## Protein kinase C and casein kinase substrate in neurons 1a (pacsin1a), Danio rerio [A0A2R9YJM4]

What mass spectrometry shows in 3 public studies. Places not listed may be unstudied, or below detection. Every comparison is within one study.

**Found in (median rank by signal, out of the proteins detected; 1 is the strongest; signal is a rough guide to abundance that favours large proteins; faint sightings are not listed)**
tectum and habenula — rank 220 of 720 (1 study)
telencephalon — rank 250 of 700 (1 study)
medulla oblongata — rank 270 of 580 (1 study)
eye — rank 640 of 2700 (1 study)
larval trunk — rank 3900 of 5700 (1 study)

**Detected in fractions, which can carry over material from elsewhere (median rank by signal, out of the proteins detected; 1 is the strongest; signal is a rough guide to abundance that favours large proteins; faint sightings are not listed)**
retina photoreceptors, outer segments — rank 270 of 1000 (1 study)